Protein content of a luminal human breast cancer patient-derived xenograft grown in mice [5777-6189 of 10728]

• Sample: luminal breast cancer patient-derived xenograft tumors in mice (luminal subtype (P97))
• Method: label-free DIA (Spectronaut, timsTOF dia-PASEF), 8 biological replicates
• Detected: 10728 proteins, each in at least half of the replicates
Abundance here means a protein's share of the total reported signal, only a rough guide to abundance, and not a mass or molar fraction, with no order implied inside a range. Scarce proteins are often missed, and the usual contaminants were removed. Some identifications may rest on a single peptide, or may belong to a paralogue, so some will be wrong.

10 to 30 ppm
• Aarsd1 Alanyl-tRNA editing protein Aarsd1 from Mus musculus
• Acox1 Peroxisomal acyl-coenzyme A oxidase 1 from Mus musculus
• Acsl3 Fatty acid CoA ligase Acsl3 from Mus musculus
• Adh1 Alcohol dehydrogenase 1 from Mus musculus
• Adprs ADP-ribosylhydrolase ARH3 from Mus musculus
• AJUBA LIM domain-containing protein ajuba from Homo sapiens
• AK6 Adenylate kinase isoenzyme 6 from Homo sapiens
• Akap10 A-kinase anchor protein 10, mitochondrial from Mus musculus
• AMACR Alpha-methylacyl-CoA racemase from Homo sapiens
• AP1S2 AP-1 complex subunit sigma-2 from Homo sapiens
• Ap2a1 AP-2 complex subunit alpha-1 from Mus musculus
• APBB2 Amyloid beta precursor protein binding family B member 2 from Homo sapiens
• APOBEC3F DNA dC->dU-editing enzyme APOBEC-3F from Homo sapiens
• Arap1 Arf-GAP with Rho-GAP domain, ANK repeat and PH domain-containing protein 1 from Mus musculus
• Arfgap2 ADP-ribosylation factor GTPase-activating protein 2 from Mus musculus
• Arfgap3 ADP-ribosylation factor GTPase-activating protein 3 from Mus musculus
• Arhgap17 Rho GTPase-activating protein 17 from Mus musculus
• ARHGAP29 Rho GTPase-activating protein 29 from Homo sapiens
• Arhgef1 Rho guanine nucleotide exchange factor 1 from Mus musculus
• ATG3 Ubiquitin-like-conjugating enzyme ATG3 from Homo sapiens
• Atp2a1 Sarcoplasmic/endoplasmic reticulum calcium ATPase 1 from Mus musculus
• Bag1 BAG family molecular chaperone regulator 1 from Mus musculus
• BBOX1 Gamma-butyrobetaine dioxygenase from Homo sapiens
• BLOC1S5 Biogenesis of lysosome-related organelles complex 1 subunit 5 from Homo sapiens
• Bmp1 Bone morphogenetic protein 1 from Mus musculus
• Bola1 BolA-like protein 1 from Mus musculus
• C19orf25 UPF0449 protein C19orf25 from Homo sapiens
• C5orf22 UPF0489 protein C5orf22 from Homo sapiens
• Cad Multifunctional protein CAD from Mus musculus
• CANT1 Soluble calcium-activated nucleotidase 1 from Homo sapiens
• CCDC186 Coiled-coil domain-containing protein 186 from Homo sapiens
• CCDC91 Coiled-coil domain-containing protein 91 from Homo sapiens
• CCNY Cyclin-Y from Homo sapiens
• CCP110 Centriolar coiled-coil protein of 110 kDa from Homo sapiens
• Cd14 Monocyte differentiation antigen CD14 from Mus musculus
• Cd2ap CD2-associated protein from Mus musculus
• Cd68 Macrosialin from Mus musculus
• CDAN1 Codanin-1 from Homo sapiens
• CDC16 Cell division cycle protein 16 homolog from Homo sapiens
• CDH3 Cadherin-3 from Homo sapiens
• CLIP2 CAP-Gly domain-containing linker protein 2 from Homo sapiens
• CLN6 Ceroid-lipofuscinosis neuronal protein 6 from Homo sapiens
• Cmpk2 UMP-CMP kinase 2, mitochondrial from Mus musculus
• Cnn3 Calponin-3 from Mus musculus
• CNOT4 CCR4-NOT transcription complex subunit 4 from Homo sapiens
• CNPY4 Protein canopy homolog 4 from Homo sapiens
• Col11a1 Collagen alpha-1(XI) chain from Mus musculus
• Copb2 Coatomer subunit beta' from Mus musculus
• CSPP1 Centrosome and spindle pole-associated protein 1 from Homo sapiens
• Ctps1 CTP synthase 1 from Mus musculus
• Ctsl Procathepsin L from Mus musculus
• CYP4X1 Cytochrome P450 4X1 from Homo sapiens
• DCAF16 DDB1- and CUL4-associated factor 16 from Homo sapiens
• DDHD2 Triacylglycerol hydrolase DDHD2 from Homo sapiens
• DERPC Decreased expression in renal and prostate cancer protein from Homo sapiens
• DHX32 Putative pre-mRNA-splicing factor ATP-dependent RNA helicase DHX32 from Homo sapiens
• DOCK9 Dedicator of cytokinesis protein 9 from Homo sapiens
• DPH6 Diphthine--ammonia ligase from Homo sapiens
• Drg2 Developmentally-regulated GTP-binding protein 2 from Mus musculus
• DTNB Dystrobrevin beta from Homo sapiens
• EHBP1L1 EH domain-binding protein 1-like protein 1 from Homo sapiens
• Eif3b Eukaryotic translation initiation factor 3 subunit B from Mus musculus
• Eif3h Eukaryotic translation initiation factor 3 subunit H from Mus musculus
• Eif4b Eukaryotic translation initiation factor 4B from Mus musculus
• Eif6 Eukaryotic translation initiation factor 6 from Mus musculus
• EMC9 ER membrane protein complex subunit 9 from Homo sapiens
• EP400 E1A-binding protein p400 from Homo sapiens
• ERCC1 DNA excision repair protein ERCC-1 from Homo sapiens
• Fam98b Protein FAM98B from Mus musculus
• FGFR1OP2 FGFR1 oncogene partner 2 from Homo sapiens
• Fkbp3 Peptidyl-prolyl cis-trans isomerase FKBP3 from Mus musculus
• Fkbp5 Peptidyl-prolyl cis-trans isomerase FKBP5 from Mus musculus
• Fmnl1 Formin-like protein 1 from Mus musculus
• FOXK2 Forkhead box protein K2 from Homo sapiens
• Fth1 Ferritin heavy chain from Mus musculus
• Gas2 Growth arrest-specific protein 2 from Mus musculus
• GPAM Glycerol-3-phosphate acyltransferase 1, mitochondrial from Homo sapiens
• Gstm5 Glutathione S-transferase Mu 5 from Mus musculus
• H1-2 Histone H1.2 from Homo sapiens
• HACD2 Very-long-chain (3R)-3-hydroxyacyl-CoA dehydratase 2 from Homo sapiens
• Hnrnph1 Heterogeneous nuclear ribonucleoprotein H from Mus musculus
• HOOK3 Protein Hook homolog 3 from Homo sapiens
• Hydin Hydrocephalus-inducing protein from Mus musculus
• ICOSLG ICOS ligand from Homo sapiens
• Ifit2 Interferon-induced protein with tetratricopeptide repeats 2 from Mus musculus
• Il1rap Interleukin-1 receptor accessory protein from Mus musculus
• Ilf3 Interleukin enhancer-binding factor 3 from Mus musculus
• INTS14 Integrator complex subunit 14 from Homo sapiens
• ITSN1 Intersectin-1 from Homo sapiens
• Jpt1 Jupiter microtubule associated homolog 1 from Mus musculus
• JUND Transcription factor JunD from Homo sapiens
• KCTD3 BTB/POZ domain-containing protein KCTD3 from Homo sapiens
• KIF15 Kinesin-like protein KIF15 from Homo sapiens
• Kif22 Kinesin-like protein KIF22 from Mus musculus
• KIF7 Kinesin-like protein KIF7 from Homo sapiens
• LCMT2 tRNA wybutosine-synthesizing protein 4 from Homo sapiens
• LDB3 LIM domain-binding protein 3 from Homo sapiens
• Lmcd1 LIM and cysteine-rich domains protein 1 from Mus musculus
• Lmod1 Leiomodin-1 from Mus musculus
• Lonp1 Lon protease homolog, mitochondrial from Mus musculus
• LONP2 Lon protease homolog 2, peroxisomal from Homo sapiens
• Loxl3 Lysyl oxidase homolog 3 from Mus musculus
• LPCAT1 Lysophosphatidylcholine acyltransferase 1 from Homo sapiens
• LTV1 Protein LTV1 homolog from Homo sapiens
• Luzp1 Leucine zipper protein 1 from Mus musculus
• MAN2C1 Alpha-mannosidase 2C1 from Homo sapiens
• MBNL3 Muscleblind-like protein 3 from Homo sapiens
• MED20 Mediator of RNA polymerase II transcription subunit 20 from Homo sapiens
• MED30 Mediator of RNA polymerase II transcription subunit 30 from Homo sapiens
• MEF2D Myocyte-specific enhancer factor 2D from Homo sapiens
• Men1 Menin from Mus musculus
• Mga MAX gene-associated protein from Mus musculus
• MGLL Monoglyceride lipase from Homo sapiens
• MICU2 Calcium uptake protein 2, mitochondrial from Homo sapiens
• Mmut Methylmalonyl-CoA mutase, mitochondrial from Mus musculus
• MNAT1 CDK-activating kinase assembly factor MAT1 from Homo sapiens
• MPC2 Mitochondrial pyruvate carrier 2 from Homo sapiens
• Mrc2 C-type mannose receptor 2 from Mus musculus
• MRPL51 Large ribosomal subunit protein mL51 from Homo sapiens
• MTIF3 Translation initiation factor IF-3, mitochondrial from Homo sapiens
• MTMR14 Phosphatidylinositol-3,5-bisphosphate 3-phosphatase MTMR14 from Homo sapiens
• MYO18A Unconventional myosin-XVIIIa from Homo sapiens
• Myo18a Unconventional myosin-XVIIIa from Mus musculus
• MYO5A Unconventional myosin-Va from Homo sapiens
• NCSTN Nicastrin from Homo sapiens
• NDUFA3 NADH dehydrogenase [ubiquinone] 1 alpha subcomplex subunit 3 from Homo sapiens
• Ndufaf4 NADH dehydrogenase [ubiquinone] 1 alpha subcomplex assembly factor 4 from Mus musculus
• NFATC2IP NFATC2-interacting protein from Homo sapiens
• NFIX Nuclear factor 1 X-type from Homo sapiens
• NFXL1 NF-X1-type zinc finger protein NFXL1 from Homo sapiens
• NGDN Neuroguidin from Homo sapiens
• Nhlrc2 NHL repeat-containing protein 2 from Mus musculus
• NOS1AP Carboxyl-terminal PDZ ligand of neuronal nitric oxide synthase protein from Homo sapiens
• NPC1 NPC intracellular cholesterol transporter 1 from Homo sapiens
• NRK Nik-related protein kinase from Homo sapiens
• Nsdhl Sterol-4-alpha-carboxylate 3-dehydrogenase, decarboxylating from Mus musculus
• Nxf1 Nuclear RNA export factor 1 from Mus musculus
• Oas1a 2'-5'-oligoadenylate synthase 1A from Mus musculus
• OCRL Inositol polyphosphate 5-phosphatase OCRL from Homo sapiens
• ORC2 Origin recognition complex subunit 2 from Homo sapiens
• ORC5 Origin recognition complex subunit 5 from Homo sapiens
• OSBPL1A Oxysterol-binding protein-related protein 1 from Homo sapiens
• OXNAD1 Oxidoreductase NAD-binding domain-containing protein 1 from Homo sapiens
• PADI3 Protein-arginine deiminase type-3 from Homo sapiens
• Papss2 Bifunctional 3'-phosphoadenosine 5'-phosphosulfate synthase 2 from Mus musculus
• Parp12 Protein mono-ADP-ribosyltransferase PARP12 from Mus musculus
• PARS2 Probable proline--tRNA ligase, mitochondrial from Homo sapiens
• PCP2 Purkinje cell protein 2 homolog from Homo sapiens
• Pih1d1 PIH1 domain-containing protein 1 from Mus musculus
• PITX1 Pituitary homeobox 1 from Homo sapiens
• PLA2G15 Lysosomal phospholipase A and acyltransferase from Homo sapiens
• Plac8 Placenta-specific gene 8 protein from Mus musculus
• POF1B Protein POF1B from Homo sapiens
• Prkacb cAMP-dependent protein kinase catalytic subunit beta from Mus musculus
• PROM2 Prominin-2 from Homo sapiens
• Prrc2c Protein PRRC2C from Mus musculus
• PRSS8 Prostasin from Homo sapiens
• PSMG2 Proteasome assembly chaperone 2 from Homo sapiens
• PUDP Pseudouridine-5'-phosphatase from Homo sapiens
• PUSL1 tRNA pseudouridine synthase-like 1 from Homo sapiens
• RAPGEF6 Rap guanine nucleotide exchange factor 6 from Homo sapiens
• RBM33 RNA-binding protein 33 from Homo sapiens
• Rbm33 RNA-binding protein 33 from Mus musculus
• RBM45 RNA-binding protein 45 from Homo sapiens
• RC3H1 Roquin-1 from Homo sapiens
• Renbp N-acylglucosamine 2-epimerase from Mus musculus
• RGL3 Ral guanine nucleotide dissociation stimulator-like 3 from Homo sapiens
• RHOBTB1 Rho-related BTB domain-containing protein 1 from Homo sapiens
• RMC1 Regulator of MON1-CCZ1 complex from Homo sapiens
• RNASEH2B Ribonuclease H2 subunit B from Homo sapiens
• Rnf213 E3 ubiquitin-protein ligase RNF213 from Mus musculus
• Rpl29 Large ribosomal subunit protein eL29 from Mus musculus
• RPP14 Ribonuclease P protein subunit p14 from Homo sapiens
• Ruvbl2 RuvB-like 2 from Mus musculus
• SAAL1 Protein SAAL1 from Homo sapiens
• SCGB2A1 Mammaglobin-B from Homo sapiens
• SCRN3 Secernin-3 from Homo sapiens
• Sfxn1 Sideroflexin-1 from Mus musculus
• SFXN4 Sideroflexin-4 from Homo sapiens
• SLC30A6 Zinc transporter 6 from Homo sapiens
• SLC4A7 Sodium bicarbonate cotransporter 3 from Homo sapiens
• SLC9A1 Sodium/hydrogen exchanger 1 from Homo sapiens
• Slfn5 Schlafen family member 5 from Mus musculus
• SMARCAL1 SWI/SNF-related matrix-associated actin-dependent regulator of chromatin subfamily A-like protein 1 from Homo sapiens
• SMTN Smoothelin from Homo sapiens
• SMYD3 Histone-lysine N-methyltransferase SMYD3 from Homo sapiens
• Sord Sorbitol dehydrogenase from Mus musculus
• Specc1 Cytospin-B from Mus musculus
• Sqor Sulfide:quinone oxidoreductase, mitochondrial from Mus musculus
• Srrm2 Serine/arginine repetitive matrix protein 2 from Mus musculus
• STARD7 StAR-related lipid transfer protein 7, mitochondrial from Homo sapiens
• STEAP3 Metalloreductase STEAP3 from Homo sapiens
• Sumf1 Formylglycine-generating enzyme from Mus musculus
• SUMF1 Formylglycine-generating enzyme from Homo sapiens
• Synpo2 Synaptopodin-2 from Mus musculus
• TAF10 Transcription initiation factor TFIID subunit 10 from Homo sapiens
• TANC1 Protein TANC1 from Homo sapiens
• TARBP2 RISC-loading complex subunit TARBP2 from Homo sapiens
• TBC1D1 TBC1 domain family member 1 from Homo sapiens
• Tbcc Tubulin-specific chaperone C from Mus musculus
• TCF20 Transcription factor 20 from Homo sapiens
• TGM2 Protein-glutamine gamma-glutamyltransferase 2 from Homo sapiens
• TJAP1 Tight junction-associated protein 1 from Homo sapiens
• TMED8 Protein TMED8 from Homo sapiens
• TMEM268 Transmembrane protein 268 from Homo sapiens
• TMEM41A Transmembrane protein 41A from Homo sapiens
• TMEM9 Proton-transporting V-type ATPase complex assembly regulator TMEM9 from Homo sapiens
• TNK1 Non-receptor tyrosine-protein kinase TNK1 from Homo sapiens
• Tpmt Thiopurine S-methyltransferase from Mus musculus
• Tpr Nucleoprotein TPR from Mus musculus
• UBAC2 Ubiquitin-associated domain-containing protein 2 from Homo sapiens
• URI1 Unconventional prefoldin RPB5 interactor 1 from Homo sapiens
• USP34 Ubiquitin carboxyl-terminal hydrolase 34 from Homo sapiens
• UXT Protein UXT from Homo sapiens
• Vps26c Vacuolar protein sorting-associated protein 26C from Mus musculus
• Vps4b Vacuolar protein sorting-associated protein 4B from Mus musculus
• WDR13 WD repeat-containing protein 13 from Homo sapiens
• XRN1 5'-3' exoribonuclease 1 from Homo sapiens
• YIF1A Protein YIF1A from Homo sapiens
• Zbp1 Z-DNA-binding protein 1 from Mus musculus
• ZC3H13 Zinc finger CCCH domain-containing protein 13 from Homo sapiens
• ZDHHC13 Palmitoyltransferase ZDHHC13 from Homo sapiens
• ZFYVE16 Zinc finger FYVE domain-containing protein 16 from Homo sapiens
• ZNF131 Zinc finger protein 131 from Homo sapiens
• ZNF43/ZNF429 Zinc finger protein 43 from Homo sapiens
• ZNF703 Zinc finger protein 703 from Homo sapiens
• ZNF813 Zinc finger protein 813 from Homo sapiens
• ZSWIM8 Zinc finger SWIM domain-containing protein 8 from Homo sapiens
• ZZEF1 Zinc finger ZZ-type and EF-hand domain-containing protein 1 from Homo sapiens

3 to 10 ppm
• Abi3 ABI gene family member 3 from Mus musculus
• ABL1 Tyrosine-protein kinase ABL1 from Homo sapiens
• Adprhl1 Inactive ADP-ribosyltransferase ARH2 from Mus musculus
• AGFG2 Arf-GAP domain and FG repeat-containing protein 2 from Homo sapiens
• AHDC1 Transcription factor Gibbin from Homo sapiens
• AKAP1 A-kinase anchor protein 1, mitochondrial from Homo sapiens
• ALKBH5 RNA demethylase ALKBH5 from Homo sapiens
• AMBRA1 Activating molecule in BECN1-regulated autophagy protein 1 from Homo sapiens
• ANKRD52 Serine/threonine-protein phosphatase 6 regulatory ankyrin repeat subunit C from Homo sapiens
• Anp32b Acidic leucine-rich nuclear phosphoprotein 32 family member B from Mus musculus
• Aoc3 Amine oxidase [copper-containing] 3 from Mus musculus
• Ap3b1 AP-3 complex subunit beta-1 from Mus musculus
• ARL14EP ARL14 effector protein from Homo sapiens
• Arpin Arpin from Mus musculus
• ATE1 Arginyl-tRNA--protein transferase 1 from Homo sapiens
• Atp2a2 Sarcoplasmic/endoplasmic reticulum calcium ATPase 2 from Mus musculus
• ATXN1 Ataxin-1 from Homo sapiens
• B3GLCT Beta-1,3-glucosyltransferase from Homo sapiens
• BNIP2 BCL2/adenovirus E1B 19 kDa protein-interacting protein 2 from Homo sapiens
• BRAP BRCA1-associated protein from Homo sapiens
• C19orf47 Uncharacterized protein C19orf47 from Homo sapiens
• C2 Complement C2 from Mus musculus
• C7orf25 UPF0415 protein C7orf25 from Homo sapiens
• C8orf33 UPF0488 protein C8orf33 from Homo sapiens
• Cd163 Scavenger receptor cysteine-rich type 1 protein M130 from Mus musculus
• Cda Cytidine deaminase from Mus musculus
• CDC27 Cell division cycle protein 27 homolog from Homo sapiens
• CDC37L1 Hsp90 co-chaperone Cdc37-like 1 from Homo sapiens
• CDC42EP4 Cdc42 effector protein 4 from Homo sapiens
• CDK5RAP1 Mitochondrial tRNA methylthiotransferase CDK5RAP1 from Homo sapiens
• CEP97 Centrosomal protein of 97 kDa from Homo sapiens
• CGGBP1 CGG triplet repeat-binding protein 1 from Homo sapiens
• Chka Choline kinase alpha from Mus musculus
• CHUK Inhibitor of nuclear factor kappa-B kinase subunit alpha from Homo sapiens
• CLCN7 H(+)/Cl(-) exchange transporter 7 from Homo sapiens
• Cnpy2 Protein canopy homolog 2 from Mus musculus
• Cpped1 Serine/threonine-protein phosphatase CPPED1 from Mus musculus
• CPTP Ceramide-1-phosphate transfer protein from Homo sapiens
• CRADD Death domain-containing protein CRADD from Homo sapiens
• CSNK1D Casein kinase I isoform delta from Homo sapiens
• CTDSPL2 CTD small phosphatase-like protein 2 from Homo sapiens
• CTU2 Cytoplasmic tRNA 2-thiolation protein 2 from Homo sapiens
• Cul4a Cullin-4A from Mus musculus
• CYBC1 Cytochrome b-245 chaperone 1 from Homo sapiens
• DCAKD Dephospho-CoA kinase domain-containing protein from Homo sapiens
• DDX60L Probable ATP-dependent RNA helicase DDX60-like from Homo sapiens
• Dera Deoxyribose-phosphate aldolase from Mus musculus
• DGAT1 Diacylglycerol O-acyltransferase 1 from Homo sapiens
• DHRS11 Dehydrogenase/reductase SDR family member 11 from Homo sapiens
• DNAJC14 DnaJ homolog subfamily C member 14 from Homo sapiens
• Dst Dystonin from Mus musculus
• DTWD2 tRNA-uridine aminocarboxypropyltransferase 2 from Homo sapiens
• Dync1li2 Cytoplasmic dynein 1 light intermediate chain 2 from Mus musculus
• Eif4g2 Eukaryotic translation initiation factor 4 gamma 2 from Mus musculus
• EPB41L3 Band 4.1-like protein 3 from Homo sapiens
• Esam Endothelial cell-selective adhesion molecule from Mus musculus
• EXD2 Exonuclease 3'-5' domain-containing protein 2 from Homo sapiens
• EZH2 Histone-lysine N-methyltransferase EZH2 from Homo sapiens
• Fam114a2 Protein FAM114A2 from Mus musculus
• FBXW8 F-box/WD repeat-containing protein 8 from Homo sapiens
• Fcer1g High affinity immunoglobulin epsilon receptor subunit gamma from Mus musculus
• Fggy FGGY carbohydrate kinase domain-containing protein from Mus musculus
• FIBP Acidic fibroblast growth factor intracellular-binding protein from Homo sapiens
• FKBP14 Peptidyl-prolyl cis-trans isomerase FKBP14 from Homo sapiens
• FKBP7 Peptidyl-prolyl cis-trans isomerase FKBP7 from Homo sapiens
• FKBPL FK506-binding protein-like from Homo sapiens
• Flii Protein flightless-1 homolog from Mus musculus
• Galk2 N-acetylgalactosamine kinase from Mus musculus
• Gamt Guanidinoacetate N-methyltransferase from Mus musculus
• Gins4 DNA replication complex GINS protein SLD5 from Mus musculus
• GLUD2 Glutamate dehydrogenase 2, mitochondrial from Homo sapiens
• GNPTG N-acetylglucosamine-1-phosphotransferase subunit gamma from Homo sapiens
• Gyg1 Glycogenin-1 from Mus musculus
• Hdgfl2 Hepatoma-derived growth factor-related protein 2 from Mus musculus
• HLA-C HLA class I histocompatibility antigen, C alpha chain from Homo sapiens
• HMOX1 Heme oxygenase 1 from Homo sapiens
• Hmox2 Heme oxygenase 2 from Mus musculus
• Homer3 Homer protein homolog 3 from Mus musculus
• HOMER3 Homer protein homolog 3 from Homo sapiens
• Hpcal1 Hippocalcin-like protein 1 from Mus musculus
• HSPA12A Heat shock 70 kDa protein 12A from Homo sapiens
• IGHMBP2 DNA-binding protein SMUBP-2 from Homo sapiens
• ITPKC Inositol-trisphosphate 3-kinase C from Homo sapiens
• IVNS1ABP Influenza virus NS1A-binding protein from Homo sapiens
• Jpt2 Jupiter microtubule associated homolog 2 from Mus musculus
• Kank2 KN motif and ankyrin repeat domain-containing protein 2 from Mus musculus
• KDM1B Lysine-specific histone demethylase 2 from Homo sapiens
• KDM5B Lysine-specific demethylase 5B from Homo sapiens
• KHDC4 KH homology domain-containing protein 4 from Homo sapiens
• KIF13A Kinesin-like protein KIF13A from Homo sapiens
• KLC3 Kinesin light chain 3 from Homo sapiens
• Lamtor5 Ragulator complex protein LAMTOR5 from Mus musculus
• Lgals7 Galectin-7 from Mus musculus
• Lpl Lipoprotein lipase from Mus musculus
• Man2a1 Alpha-mannosidase 2 from Mus musculus
• MAPK3 Mitogen-activated protein kinase 3 from Homo sapiens
• MAPRE2 Microtubule-associated protein RP/EB family member 2 from Homo sapiens
• MARF1 Meiosis regulator and mRNA stability factor 1 from Homo sapiens
• Mbl2 Mannose-binding protein C from Mus musculus
• MFSD10 Major facilitator superfamily domain-containing protein 10 from Homo sapiens
• MFSD6 Major facilitator superfamily domain-containing protein 6 from Homo sapiens
• MICU1 Calcium uptake protein 1, mitochondrial from Homo sapiens
• MRPL30 Large ribosomal subunit protein uL30m from Homo sapiens
• MT-ND4 NADH-ubiquinone oxidoreductase chain 4 from Homo sapiens
• Mthfd1l Monofunctional C1-tetrahydrofolate synthase, mitochondrial from Mus musculus
• MYEF2 Myelin expression factor 2 from Homo sapiens
• NANP N-acylneuraminate-9-phosphatase from Homo sapiens
• NCOA6 Nuclear receptor coactivator 6 from Homo sapiens
• NF2 Merlin from Homo sapiens
• Nit2 Omega-amidase NIT2 from Mus musculus
• NLRX1 NLR family member X1 from Homo sapiens
• NOL8 Nucleolar protein 8 from Homo sapiens
• Nrp1 Neuropilin-1 from Mus musculus
• NSUN4 5-cytosine rRNA methyltransferase NSUN4 from Homo sapiens
• Papss1 Bifunctional 3'-phosphoadenosine 5'-phosphosulfate synthase 1 from Mus musculus
• PARD3 Partitioning defective 3 homolog from Homo sapiens
• PDCD7 Programmed cell death protein 7 from Homo sapiens
• PDCL Phosducin-like protein from Homo sapiens
• PDE6D Retinal rod rhodopsin-sensitive cGMP 3',5'-cyclic phosphodiesterase subunit delta from Homo sapiens
• PEX16 Peroxisomal membrane protein PEX16 from Homo sapiens
• PIK3R1 Phosphatidylinositol 3-kinase regulatory subunit alpha from Homo sapiens
• Plcd1 1-phosphatidylinositol 4,5-bisphosphate phosphodiesterase delta-1 from Mus musculus
• PLCD1 1-phosphatidylinositol 4,5-bisphosphate phosphodiesterase delta-1 from Homo sapiens
• PLCD4 1-phosphatidylinositol 4,5-bisphosphate phosphodiesterase delta-4 from Homo sapiens
• PLSCR1 Phospholipid scramblase 1 from Homo sapiens
• Pnkp Bifunctional polynucleotide phosphatase/kinase from Mus musculus
• Polr2c DNA-directed RNA polymerase II subunit RPB3 from Mus musculus
• Ppfibp1 Liprin-beta-1 from Mus musculus
• PPP2R2D Serine/threonine-protein phosphatase 2A 55 kDa regulatory subunit B delta isoform from Homo sapiens
• Ppp6r1 Serine/threonine-protein phosphatase 6 regulatory subunit 1 from Mus musculus
• Prkar2a cAMP-dependent protein kinase type II-alpha regulatory subunit from Mus musculus
• PRR12 Proline-rich protein 12 from Homo sapiens
• PRR36 Proline-rich protein 36 from Homo sapiens
• RAB27A Ras-related protein Rab-27A from Homo sapiens
• Rab32 Ras-related protein Rab-32 from Mus musculus
• Rab5c Ras-related protein Rab-5C from Mus musculus
• Rab8b Ras-related protein Rab-8B from Mus musculus
• Rabep2 Rab GTPase-binding effector protein 2 from Mus musculus
• Rfk Riboflavin kinase from Mus musculus
• Rpa1 Replication protein A 70 kDa DNA-binding subunit from Mus musculus
• Rpl21 Large ribosomal subunit protein eL21 from Mus musculus
• RTN2 Reticulon-2 from Homo sapiens
• SCAI Protein SCAI from Homo sapiens
• SCARB1 Scavenger receptor class B member 1 from Homo sapiens
• SDC2 Syndecan-2 from Homo sapiens
• SDHC Succinate dehydrogenase cytochrome b560 subunit, mitochondrial from Homo sapiens
• Serbp1 SERPINE1 mRNA-binding protein 1 from Mus musculus
• SMG8 Nonsense-mediated mRNA decay factor SMG8 from Homo sapiens
• Srl Sarcalumenin from Mus musculus
• STX10 Syntaxin-10 from Homo sapiens
• SYF2 Pre-mRNA-splicing factor SYF2 from Homo sapiens
• Syne2 Nesprin-2 from Mus musculus
• TACC3 Transforming acidic coiled-coil-containing protein 3 from Homo sapiens
• TCEA3 Transcription elongation factor A protein 3 from Homo sapiens
• TDRD1 Tudor domain-containing protein 1 from Homo sapiens
• TEAD3 Transcriptional enhancer factor TEF-5 from Homo sapiens
• TFAP2C Transcription factor AP-2 gamma from Homo sapiens
• TFE3 Transcription factor E3 from Homo sapiens
• TFPT TCF3 fusion partner from Homo sapiens
• TGOLN2 Trans-Golgi network integral membrane protein 2 from Homo sapiens
• TIMM21 Mitochondrial import inner membrane translocase subunit Tim21 from Homo sapiens
• TMEM179B Transmembrane protein 179B from Homo sapiens
• Tp53bp2 Apoptosis-stimulating of p53 protein 2 from Mus musculus
• TRMU Mitochondrial tRNA-specific 2-thiouridylase 1 from Homo sapiens
• TSSC4 U5 small nuclear ribonucleoprotein TSSC4 from Homo sapiens
• Ttn Titin from Mus musculus
• TXNIP Thioredoxin-interacting protein from Homo sapiens
• TYK2 Non-receptor tyrosine-protein kinase TYK2 from Homo sapiens
• UCK1 Uridine-cytidine kinase 1 from Homo sapiens
• USP48 Ubiquitin carboxyl-terminal hydrolase 48 from Homo sapiens
• VPS50 Syndetin from Homo sapiens
• WASHC2A WASH complex subunit 2A from Homo sapiens
• WDFY3 WD repeat and FYVE domain-containing protein 3 from Homo sapiens
• WDR24 GATOR2 complex protein WDR24 from Homo sapiens
• WDR41 WD repeat-containing protein 41 from Homo sapiens
• WDR81 WD repeat-containing protein 81 from Homo sapiens
• WWC3 Protein WWC3 from Homo sapiens
• XPC DNA repair protein complementing XP-C cells from Homo sapiens
• YTHDC2 3'-5' RNA helicase YTHDC2 from Homo sapiens
• ZBTB7B Zinc finger and BTB domain-containing protein 7B from Homo sapiens
• ZNF24 Zinc finger protein 24 from Homo sapiens
• ZNF346 Zinc finger protein 346 from Homo sapiens
• ZNF593 Zinc finger protein 593 from Homo sapiens
• ZNF609 Zinc finger protein 609 from Homo sapiens